## Bordetella pertussis murD (UDP-N-acetylmuramoylalanine--D-glutamate ligase)

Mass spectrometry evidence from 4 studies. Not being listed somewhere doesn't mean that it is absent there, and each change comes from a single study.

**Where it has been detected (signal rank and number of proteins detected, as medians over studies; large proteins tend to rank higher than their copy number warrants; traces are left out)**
• cultured cells | #390 of 1500 (4 studies, 260 to 540)

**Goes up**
• hfq deletion vs wild type, both in iron-replete medium, in Bordetella pertussis Tohama I cultured in Steiner-Scholte medium: 1.9x (n=4)
• hfq deletion vs wild type, both in iron-depleted medium, in Bordetella pertussis Tohama I cultured in Steiner-Scholte medium: 2.4x (n=4)